## Fcrl5 (Fc receptor-like protein 5) in Mus musculus

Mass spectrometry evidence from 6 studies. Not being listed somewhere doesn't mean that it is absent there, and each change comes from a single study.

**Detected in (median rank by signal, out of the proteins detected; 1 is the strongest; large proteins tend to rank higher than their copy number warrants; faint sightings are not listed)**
marginal zone B cells [#2200 of 4900 (1 study)]
splenic marginal zone B cells [#2200 of 4900 (1 study)]
CD4+ T cells [#3800 of 7100 (1 study)]
spleen [#5100 of 8700 (2 studies, 4800 to 5400)]

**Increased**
LPS and IL-4 (24 h) vs naive [CD19+ B cells sorted from lymph nodes of adult C57BL/6 mice]: 1.9-fold (n=3)
TLR9 ligand added vs none, in wild-type B cells stimulated with anti-IgM and anti-CD40 [splenic CD23+ B cells from mice, purified and stimulated in vitro]: 5.3-fold (n=4)
TLR9 ligand added vs none, in Rock1 knockout B cells stimulated with anti-IgM and anti-CD40 [splenic CD23+ B cells from mice, purified and stimulated in vitro]: 6.8-fold (n=4)
anti-CD40 (40 h) vs naive [B cells purified from lymph nodes of adult C57BL/6 mice]: 4-fold (n=3)

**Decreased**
Myc knockout vs control [splenic follicular B cells from mice, sorted and activated in culture with anti-IgM and IL-4 for 24 h]: 2.6-fold (n=3)
activated vs naive [primary B cells from mouse lymph nodes]: quantified only in Naive (n=3)
anti-IgM + anti-CD40 + IL-4 (40 h) vs naive [B cells purified from lymph nodes of adult C57BL/6 mice]: quantified only in naive (n=3)
anti-IgM + IL-4 (40 h) vs naive [B cells purified from lymph nodes of adult C57BL/6 mice]: quantified only in naive (n=3)
fluvastatin pre-treatment vs none, both LPS + IL-4 in normal medium [splenic B cells from adult C57BL/6J mice]: 1.9-fold (n=4)